**Arabidopsis thaliana MLO-like protein 1 (MLO1)**

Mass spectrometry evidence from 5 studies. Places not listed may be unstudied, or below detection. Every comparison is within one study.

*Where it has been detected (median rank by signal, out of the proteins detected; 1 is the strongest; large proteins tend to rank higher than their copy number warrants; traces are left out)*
• root; no. 2600 of 7600 (3 studies, 2200 to 4600)
• shoot; no. 3100 of 6100 (2 studies, 3000 to 3300)

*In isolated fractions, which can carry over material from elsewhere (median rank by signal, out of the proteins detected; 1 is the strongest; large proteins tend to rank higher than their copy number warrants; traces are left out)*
• cultured cells, clathrin-coated vesicles; no. 750 of 3400 (1 study)

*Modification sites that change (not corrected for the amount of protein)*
• S471 phosphorylation (O49621): phosphate vs phosphate-starved, in Arabidopsis thaliana suspension cell cultures: quantified only in phosphate (n=4)